LOC_Os12g18630, Expressed protein, Oryza sativa

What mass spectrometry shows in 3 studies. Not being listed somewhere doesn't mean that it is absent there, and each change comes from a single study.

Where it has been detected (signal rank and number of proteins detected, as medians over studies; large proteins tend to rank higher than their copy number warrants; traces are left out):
• seed  rank 2100 of 6000 (1 study)
• leaf  rank 2700 of 7500 (3 studies, 950 to 2900)
• leaf (Oryza sativa with Magnaporthe oryzae)  rank 1500 of 2300 (1 study)